Xenopus laevis tubb4b.S – Tubulin beta chain

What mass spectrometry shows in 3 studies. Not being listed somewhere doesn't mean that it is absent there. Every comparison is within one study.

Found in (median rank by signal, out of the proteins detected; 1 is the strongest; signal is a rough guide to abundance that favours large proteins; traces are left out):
* oocytes: no. 2000 of 5100 (1 study)

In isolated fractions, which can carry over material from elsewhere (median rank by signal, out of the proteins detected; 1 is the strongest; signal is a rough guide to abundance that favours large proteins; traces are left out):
* egg extract, chromatin: no. 220 of 1200 (1 study)

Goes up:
* Xenopus laevis A6-MCI kidney epithelial cells (inducible Multicilin); dexamethasone (24 h) vs not induced: 1.8x (n=3)
* Xenopus laevis A6-MCI kidney epithelial cells (inducible Multicilin); dexamethasone (48 h) vs not induced: 5.5x (n=3)
* Xenopus laevis A6-MCI kidney epithelial cells (inducible Multicilin); dexamethasone (72 h) vs not induced: 7.3x (n=3)